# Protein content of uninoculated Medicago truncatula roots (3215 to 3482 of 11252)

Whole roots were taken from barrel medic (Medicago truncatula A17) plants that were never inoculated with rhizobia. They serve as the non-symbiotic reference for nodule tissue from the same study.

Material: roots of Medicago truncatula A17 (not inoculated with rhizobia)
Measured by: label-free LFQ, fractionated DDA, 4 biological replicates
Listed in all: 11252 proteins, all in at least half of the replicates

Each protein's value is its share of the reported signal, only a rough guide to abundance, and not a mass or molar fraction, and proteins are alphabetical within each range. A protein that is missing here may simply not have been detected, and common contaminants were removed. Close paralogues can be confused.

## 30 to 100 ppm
gene or accession,protein
11405928,C2 and GRAM domain plant-like protein
11406283,Rab proteins geranylgeranyltransferase component
11406385,SNARE-interacting KEULE-like protein
11406643,"Putative acetyltransferase A, auxiliary subunit"
11406748,Short-chain dehydrogenase-reductase
11407001,Golgi-to-ER traffic-like protein
11407143,Anticodon-binding domain protein
11407767,DNA-directed RNA polymerase II subunit RPB7
11407925,Cu/Zn-superoxide dismutase copper chaperone
11409067,Phospholipase A1
11409116,Protein decapping-like protein
11409257,28S ribosomal protein S29
11409414,E3 ubiquitin-protein ligase
11409538,Putative NAD(P)H oxidase (H(2)O(2)-forming)
11409630,High mobility group proteins HMG-I and HMG-Y
11409814,Sigma factor sigb regulation rsbq-like protein
11409958,Carboxypeptidase
11410085,Laccase
11411453,Fasciclin-like arabinogalactan protein
11411552,40S ribosomal protein S4
11411569,AMP deaminase
11412766,Peroxisome biogenesis-like protein
11412992,Chaperone protein ClpB3
11413559,Exocyst subunit Exo70 family protein
11413607,Pre-mRNA splicing factor
11413678,Charged multivesicular body protein
11414542,Anthocyanin 5-aromatic acyltransferase
11415100,PfkB family carbohydrate kinase
11415137,Putative transcription factor WD40-like family
11415741,AP complex subunit sigma
11415850,Putative Rab-GTPase-TBC domain-containing protein
11415940,GAMYB-binding protein
11416104,LRR receptor-like kinase
11416610,Serine/threonine-protein phosphatase
11416716,Orcinol O-methyltransferase
11417531,Putative TIR domain-containing protein
11417889,LisH and RanBPM domain protein
11417961,NB-ARC domain disease resistance protein
11418024,Putative VPS9 domain-containing protein
11418084,Translocon at the outer envelope membrane ofs protein 75-III
11418154,D-glycerate dehydrogenase/hydroxypyruvate reductase
11418222,2OG-Fe(II) oxygenase family oxidoreductase
11418463,"Enoyl-CoA hydratase/delta3,5-delta2,4-dienoyl-CoA isomerase"
11419010,"Putative RNA recognition motif domain, nucleotide-binding alpha-beta plait domain-containing protein"
11419047,Uroporphyrinogen decarboxylase
11419210,Plant-specific B3-DNA-binding domain protein
11419376,GTP-binding protein TypA/BipA
11419467,Peroxidase
11419690,"Putative ATPase, AAA-type, core, AAA-type ATPase domain-containing protein"
11420564,Receptor-like serine/threonine-protein kinase
11421161,Pinin/SDK/memA protein
11421377,Appr-1-P processing enzyme family protein
11421865,Plant invertase/pectin methylesterase inhibitor
11422470,Plant-specific B3-DNA-binding domain protein
11422996,Putative K domain-containing protein
11423049,Putative TLDc domain-containing protein
11423180,LATD/NIP
11423954,GroES chaperonin
11424648,Regulator of Vps4 activity in the MVB pathway protein
11424986,Outer membrane OMP85 family protein
11425140,COPI associated protein
11425627,Non-specific serine/threonine protein kinase
11425628,Methyltransferase
11426086,LRR receptor-like kinase family protein
11426409,Lipoxygenase
11426475,Cystic fibrosis transmembrane conductance regulator
11426594,Trm112p-like protein
11426743,Glycosyltransferase
11427124,"Fungal proteinase A, aspartic proteinase superfamily protein"
11427217,Uncharacterized protein
11427295,Plastocyanin-like domain protein
11427348,Protein KAKU4
11427981,Aldose 1-epimerase
11428200,"Leucine-rich repeat, plant specific"
11428919,Glycosyltransferase
11429004,Phosphoacetylglucosamine mutase
11429237,GT2
11429351,Phenylalanine ammonia-lyase
11429739,2-methyl-6-phytylbenzoquinone methyltransferase
11429879,Polyadenylate-binding protein RBP47B
11429918,DUF538 family protein
11431416,Calmodulin-domain kinase CDPK protein
11432697,Serine/threonine protein phosphatase 2A regulatory subunit
11433125,Alanine-glyoxylate aminotransferase-like protein
11433559,DUF810 family protein
11434177,"Putative CBS domain, immunoglobulin E-set"
11434181,Protein YIPF
11434253,Hsp20/alpha crystallin family protein
11434915,Transformation/transcription domain associated protein
11435321,Receptor-like kinase
11436034,DNA-directed RNA polymerase subunit beta
11436214,Putative THUMP domain-containing protein
11436233,ATP-dependent Clp protease proteolytic subunit
11436499,Cysteine-rich RLK (Receptor-like kinase) protein
11436733,Plant synaptotagmin
11437370,Putative L-ascorbate peroxidase
11437405,Uncharacterized protein
11437910,Putative transcription regulator SWI/SNF-BAF60b family
11438160,Putative Rab-GTPase-TBC domain-containing protein
11438657,DNA-directed RNA polymerase II
11438662,Photosystem I reaction center subunit II
11438895,Glycoside hydrolase family 1 protein
11439410,Caffeoyl-CoA 3-O-methyltransferase
11439570,Pyrophosphate--fructose 6-phosphate 1-phosphotransferase subunit beta
11440383,Translation initiation factor eIF-2B protein
11441252,Acyl-CoA thioesterase
11441379,Protein DETOXIFICATION
11441479,Putative plus-end-directed kinesin ATPase
11442149,Ribulose bisphosphate carboxylase/oxygenase activase
11442176,Putative RNA helicase
11442282,Monomeric form sarcosine oxidase
11442689,Putative nucleoid-associated protein YbaB/EbfC family
11442875,Plastocyanin-like domain protein
11443180,Putative translocation protein Sec62
11444733,Lactoylglutathione lyase/glyoxalase I family protein
11444743,1-acyl-sn-glycerol-3-phosphate acyltransferase-like protein
11445112,IQ calmodulin-binding motif protein
11446021,Putative Rab-GTPase-TBC domain-containing protein
11446722,NLI interacting factor-like phosphatase
11446957,Polyadenylate-binding protein RBP47B
25480072,Ribosomal protein
25482303,Wall-associated receptor kinase-like protein
25482530,1-aminocyclopropane-1-carboxylate oxidase-like protein
25482876,Benzyl alcohol O-benzoyltransferase
25483117,Inosine triphosphate pyrophosphatase
25483481,CDK5RAP3-like protein
25483935,Phosphatidylinositol 4-phosphate 5-kinase
25483949,Serine/threonine protein phosphatase 2A regulatory subunit
25484057,Putative transcription factor C3H family
25484536,"Import inner membrane translocase subunit TIM21, putative"
25484921,Carboxypeptidase
25485013,Cytochrome P450 family protein
25485415,Reticulon-like protein
25485565,Putative Longin-like domain-containing protein
25486130,Membrane-associated salt-inducible protein
25486320,"Putative cellular retinaldehyde binding/alpha-tocopherol transport, GOLD domain, CRAL/TRIO"
25486692,Putative vps54-likeVacuolar protein sorting-associated protein
25486732,Choline/ethanolamine kinase
25486792,RNA helicase
25486850,Glucan synthase-like protein
25487349,Thioredoxin
25487379,Fiber protein Fb34
25488435,"Alpha-1,4-glucan-protein synthase"
25488987,Cell differentiation RCD1-like protein
25489643,Endoplasmic reticulum vesicle transporter
25490161,Putative symplekin
25490205,Ornithine carbamoyltransferase
25490494,ABC transporter A family protein
25490496,ABC transporter A family protein
25490931,Clathrin heavy chain
25491878,Putative transcription factor interactor and regulator CCHC(Zn) family
25492562,2-oxoglutarate/malate translocator
25492599,LRR receptor-like kinase family protein
25493658,Ara4-interacting protein
25493724,Lectin receptor kinase
25493901,ABC transporter B family protein
25494054,Glycosyltransferase
25494363,2-C-methyl-D-erythritol 4-phosphate cytidylyltransferase
25494706,LAG1 longevity assurance-like protein
25495217,Calmodulin-binding protein
25496611,"Oxidoreductase family, NAD-binding rossmann fold protein"
25496973,Import inner membrane translocase subunit TIM22
25497288,Late embryogenesis abundant protein
25499585,Flavin-containing monooxygenase
25499790,"Putative small GTPase superfamily, P-loop containing nucleoside triphosphate hydrolase"
25500842,Polygalacturonase/glycoside hydrolase family protein
25501340,Putative 2-alkenal reductase (NAD(P)(+))
25501570,Methyltransferase
25501826,"Ribosomal-like protein, putative"
25502277,Pectinesterase
25502800,Plant/MEB5-like protein
A0A072TK87,Heterogeneous nuclear ribonucleoprotein
A0A072TL29,ELMO/CED-12 family protein
A0A072TLU8,Actin-related protein 2/3 complex subunit 5
A0A072U2E0,Phosphoribulokinase/uridine kinase family protein
A0A072U385,"Putative TLDc domain, EF-hand domain pair protein"
A0A072U4G1,"Cell division control protein, putative"
A0A072U595,"DNA-damage-repair/toleration protein DRT102, putative"
A0A072UM23,Scavenger mRNA decapping enzyme carboxy-term-binding protein
A0A072URC1,Mitogen-activated protein kinase
A0A072URI2,ABC transporter B family protein
A0A072URI4,Fumarylacetoacetate hydrolase family protein
A0A072URQ4,Ras GTPase-activating binding-like protein
A0A072UYR5,Plant/F14D7-9 protein
A0A072V0E0,Casein kinase II subunit beta
A0A072V416,Phosphoglycerate mutase family protein
A0A072V4M1,Putative transcription factor WD40-like family
A0A072V555,ATP-dependent (S)-NAD(P)H-hydrate dehydratase
A0A072V8C7,3-oxoacyl-(Acyl carrier) synthase II
A0A072VA05,31 kDa ribonucleoprotein
A0A072VH23,Methyltransferase
A0A072VIW1,Carbon catabolite repressor-like protein
A0A072VNK4,Putative transcription factor WD40-like family
A0A072VNR5,Putative major sperm protein (MSP)
A0A072W1E8,Carbohydrate esterase plant-like protein
B7FN82,Mps one binder kinase activator-like protein 1A
CYP51G1,Cytochrome P450 monooxygenase CYP51G1
CYP72A67,Cytochrome P450 716A67
G7I669,Vacuolar protein sorting-associated protein
G7IEF4,Phenazine biosynthesis PhzC/PhzF family protein
G7IJ45,Photosystem II 10 kDa proteinPsbR protein
G7IKA6,GDSL-like lipase/acylhydrolase
G7INS2,Plant poly(A)+ RNA export protein
G7IP77,"Putative cullin protein, neddylation"
G7IQ64,Uncharacterized protein
G7IR44,ARF GTPase activator
G7IV17,Cellulose synthase E1-like protein
G7IWF0,Putative DNA helicase
G7J2M9,CBS/octicosapeptide/phox/Bemp1 (PB1) domain protein
G7J5Y0,Canopy-like protein
G7J6W0,Dipeptidyl peptidase IV-like protein
G7J8R1,M28 Zn-peptidase nicastrin
G7JCE8,"Pumilio Mpt5 protein, putative"
G7JCY0,Nucleotide/sugar transporter family protein
G7JFN7,30S ribosomal protein S15
G7JG37,ATP-dependent Clp protease proteolytic subunit
G7JHH4,Beta-glucosidase
G7JLF2,Oligomeric subunit-like protein
G7JVD8,Phospholipid/glycerol acyltransferase family protein
G7K508,Actin-binding calponin-like (CH) domain protein
G7K6V0,Methyltransferase
G7K8A8,Putative tetratricopeptide repeat protein
G7KC55,"Transmembrane protein, putative"
G7KCX1,GTP-binding protein HflX
G7KHG0,Indole-3-acetaldehyde oxidase
G7KQL6,"Transmembrane protein, putative"
G7KV60,Wall associated kinase-like protein
G7KW32,Putative transcription factor WD40-like family
G7KW58,Hydroxyproline-rich glycoprotein family protein
G7KX84,Aspartokinase
G7L3I2,NAD(P)-binding rossmann-fold protein
G7L3U6,Translin-like protein
G7LBK0,Enoyl-CoA hydratase/isomerase
G7LF67,O-glycosyl hydrolase family 17 protein
G7LG90,D-aminoacyl-tRNA deacylase
G7LIZ2,Lipoxygenase
HPL3,13-hydroperoxide lyase
I3S756,UPF0533 C5orf44-like protein
I3SDL1,Glycolipid transfer protein (GLTP) family protein
I3SNR4,NAD(P)-binding rossmann-fold protein
I3SS52,Calcium-binding EF hand protein
MTR_1g031820,Exosome complex exonuclease RRP41
MTR_1g068955,Enoyl-(Acyl carrier) reductase
MTR_1g088375,Poly [ADP-ribose] polymerase
MTR_2g030630,Translocon outer complex protein
MTR_2g040220,HSPA4 nucleotide-binding domain protein
MTR_2g072380,Cytochrome P450 family 72 protein
MTR_3g014290,Aspartic proteinase nepenthesin-like protein
MTR_3g072680,Aspartate aminotransferase family protein
MTR_3g087030,Molecular chaperone Hsp40/DnaJ family protein
MTR_3g099777,E3 ubiquitin-protein ligase UPL1-like protein
MTR_4g078220,Callose synthase-like protein
MTR_4g087885,Dolichol-phosphate mannosyltransferase subunit 1
MTR_4g115350,CCR4-NOT transcription complex subunit-like protein
MTR_4g116770,"Hexose transporter, putative"
MTR_5g069410,Calcium ion-binding protein
MTR_5g096820,Galactinol-raffinose galactosyltransferase
MTR_6g090605,Carbohydrate-binding protein of the ER protein
MTR_7g108290,Phototropic-responsive NPH3 family protein
MTR_7g108340,Cullin 3B
MTR_8g010000,NADP-dependent alkenal double bond reductase
MTR_8g027900,Pmr5/Cas1p GDSL/SGNH-like acyl-esterase family protein
MTR_8g061880,Actin cross-linking protein
MTR_8g063080,Purple acid phosphatase
MTR_8g099835,Kinase-binding protein CGI-121
psbE,Cytochrome b559 subunit alpha
Q2HUH7,Putative nucleotide-binding alpha-beta plait domain-containing protein
Skl1,"EIN2-like protein, nramp transporter"